**DG 36:3**

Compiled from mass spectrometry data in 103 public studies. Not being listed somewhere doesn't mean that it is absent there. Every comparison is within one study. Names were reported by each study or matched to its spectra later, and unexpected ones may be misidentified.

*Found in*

• blood plasma (Homo sapiens)	19 studies
• liver (Mus musculus)	10 studies
• blood serum (Homo sapiens)	7 studies
• blood plasma (Mus musculus)	6 studies
• feces (Homo sapiens)	4 studies
• blood plasma (Rattus norvegicus)	4 studies
• head (Drosophila melanogaster)	3 studies
• retina (Mus musculus)	3 studies
• sciatic nerve (Mus musculus)	3 studies
• blood serum (Mus musculus)	3 studies
• subcutaneous adipose tissue (Homo sapiens)	2 studies
• urine (Homo sapiens)	2 studies
• Huh-7 Lok cells (Homo sapiens)	2 studies
• liver (Homo sapiens)	2 studies
• cecal contents (Mus musculus)	2 studies
• kidney (Mus musculus)	2 studies
• skeletal muscle (Mus musculus)	2 studies
• cerebral cortex (Mus musculus)	2 studies
• lung airways (Mus musculus)	2 studies
• liver (Rattus norvegicus)	2 studies
• feces (microbial community with Homo sapiens)	2 studies
• eggs (Aedes albopictus)	1 study
• bulb (Allium sativum)	1 study
• seed (Arabidopsis thaliana)	1 study
• duodenum (Canis lupus familiaris)	1 study
• ileum (Canis lupus familiaris)	1 study
• fruit (Fragaria x ananassa)	1 study
• MDA-MB-468 cells (Homo sapiens)	1 study
• visceral adipose tissue (Homo sapiens)	1 study
• adipocytes (Homo sapiens)	1 study
• SKOV3IP1 cells (Homo sapiens)	1 study
• Huh7 cells (Homo sapiens)	1 study
• GSC 8-11 cells (Homo sapiens)	1 study
• pancreatic cyst fluid (Homo sapiens)	1 study
• skeletal muscle (Homo sapiens)	1 study
• muscle (Homo sapiens)	1 study
• K562 cells (Homo sapiens)	1 study
• breast milk (Homo sapiens)	1 study
• jejunum lumen (Homo sapiens)	1 study
• prostate (Homo sapiens)	1 study
• hepatocytes (Homo sapiens)	1 study
• intestinal lumen (Homo sapiens)	1 study
• stool (Homo sapiens)	1 study
• HEK293T cells (Homo sapiens)	1 study
• thyroid (Homo sapiens)	1 study
• aortic valve (Homo sapiens)	1 study
• frontal cortex (Homo sapiens)	1 study
• vitreous humor (Homo sapiens)	1 study
• Hep3B cells (Homo sapiens)	1 study
• glioblastoma stem cells (Homo sapiens)	1 study
• leaf (Lactuca sativa)	1 study
• proximal small intestine (Mus musculus)	1 study
• distal small intestine (Mus musculus)	1 study
• dorsal root ganglion (Mus musculus)	1 study
• macrophages (Mus musculus)	1 study
• epididymal adipose tissue (Mus musculus)	1 study
• cecum (Mus musculus)	1 study
• cecum (Mus musculus with Bacteroides thetaiotaomicron)	1 study
• ear skin (Mus musculus)	1 study
• blood serum (Mus musculus with Toxoplasma gondii)	1 study
• heart (Mus musculus)	1 study
• inguinal adipose tissue (Mus musculus)	1 study
• perigonadal adipose tissue (Mus musculus)	1 study
• feces (Mus musculus)	1 study
• CD4+ T cells (Mus musculus)	1 study
• portal vein plasma (Mus musculus)	1 study
• brain (Mus musculus)	1 study
• supraspinatus muscle (Rattus norvegicus)	1 study
• distal colon (Rattus norvegicus)	1 study
• colon (Rattus norvegicus)	1 study
• intestinal neoplasm (Rattus norvegicus)	1 study
• hippocampus (Rattus norvegicus)	1 study
• gastrocnemius muscle (Rattus norvegicus)	1 study
• heart (Rattus norvegicus)	1 study
• kidney (Rattus norvegicus)	1 study
• lung (Rattus norvegicus)	1 study
• brown adipose tissue (Rattus norvegicus)	1 study
• white adipose tissue (Rattus norvegicus)	1 study
• fruit (Solanum lycopersicum)	1 study

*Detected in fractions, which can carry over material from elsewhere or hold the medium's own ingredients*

• corpus luteum, lipid droplets (Bos taurus)	1 study
• blood plasma, HDL (Homo sapiens)	1 study
• frontal cortex, extracellular vesicles (Homo sapiens)	1 study

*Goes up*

• tricuspid aortic valve tissue from female patients with fibro-calcific aortic valve disease; fibrotic vs mildly diseased section: 2x (n=6)
• tricuspid aortic valve tissue from female patients with fibro-calcific aortic valve disease; calcific vs mildly diseased section: 2.6x (n=6)
• tricuspid aortic valve tissue from male patients with fibro-calcific aortic valve disease; calcific vs mildly diseased section: 1.8x (n=8)
• bicuspid aortic valve tissue from female patients with fibro-calcific aortic valve disease; calcific vs mildly diseased section: 4x (n=4)
• bicuspid aortic valve tissue from male patients with fibro-calcific aortic valve disease; calcific vs mildly diseased section: 3.4x (n=4)
• blood plasma of mice; db/db diabetic vs db/m control: 7.5x (n=5)
• blood plasma from adult patients undergoing surgery; NASH vs normal liver histology: 2.4x (n=20)
• blood plasma of adult male F344 rats vs blood plasma of adult female F344 rats; male vs female, sedentary controls: 2.8x (n=5)
• blood plasma of rats fed a high-fat diet vs blood plasma of rats fed a low-fat control diet; high-fat diet vs low-fat control diet, after meal: 1.6x (n=10)
• blood plasma of Ldlr-/- mice fed a high-fat diet enriched in trans unsaturated fatty acids vs blood plasma of Ldlr-/- mice fed a high-fat diet enriched in cis unsaturated fatty acids; trans vs cis unsaturated high-fat diet: 1.9x (n=10)
• breast milk of lactating women; 3 months after delivery vs at delivery: 2.6x (n=44)
• dorsal root ganglia of male C57BL/6 mice; high-fat diet vs control diet, at 16 weeks: 2x (n=10)
• dorsal root ganglia of male C57BL/6 mice; high-fat diet vs control diet, at 24 weeks: 3.3x (n=10)
• stool of healthy adult volunteers; vegan diet vs omnivore diet: 3.4x (n=8)
• feces of infants and young children; age 6 months vs birth: 5.3x (n=40)
• feces of infants and young children; age 24 months vs birth: 11x (n=40)
• human RKI1 patient-derived glioblastoma stem cells; CMPD1 (25 µM, 14 days) persister cells vs untreated parent cells: 2.6x (n=3)
• human Hep3B cells expressing wild-type PNPLA3; oleic acid (24 h) vs basal medium, in wild-type PNPLA3 cells: 2.1x (n=12)
• cultured primary human hepatocytes; fatty acid-enriched medium vs untreated: 2.5x (n=4)
• liver of Ldlr-/- mice; trans-fatty-acid vs cis-fatty-acid high-fat diet: 2x (n=10)
• sciatic nerve of mice; db/db diabetic vs db/m control: 3.2x (n=10)

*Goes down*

• blood plasma of rats; resistant starch diet vs control starch diet: 2.2x (n=7)
• blood plasma of male C57BL/6 mice; high-fat diet vs control diet, at 16 weeks: 1.8x (n=10)
• blood plasma from adult patients undergoing surgery; cirrhosis vs normal liver histology: 1.5x (n=20)
• plasma of male Sprague-Dawley rats; isoproterenol-induced myocardial ischemia vs control: 2.1x (n=6)
• blood plasma of Ldlr-/- mice fed a high-fat diet enriched in trans unsaturated fatty acids; myriocin vs no myriocin, both on trans-unsaturated high-fat diet: 2.4x (n=10)
• in vitro differentiated CD4+ T cells from wild-type C57BL/6 mice; Th17 conditions vs no added cytokines, wild type: 3.2x (n=3)
• colon of rats; fish oil vs no fish oil, both with AOM: 2.7x (n=3)
• dorsal root ganglia of male C57BL/6 mice; diet reversal to 10% fat vs continued high-fat diet, at 24 weeks: 2x (n=10)
• dorsal root ganglia of male C57BL/6 mice; diet reversal to 10% fat vs continued high-fat diet, both with streptozotocin, at 24 weeks: 1.6x (n=10)
• stool of healthy adult volunteers; exclusive enteral nutrition diet vs omnivore diet: 4x (n=10)
• liver of male C57BL/6J mice; aged (112 weeks) vs young (8 weeks): 1.5x (n=5)

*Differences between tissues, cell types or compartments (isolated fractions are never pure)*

• adipose tissue from colorectal cancer patients; visceral vs subcutaneous adipose tissue: 1.6x higher (n=59)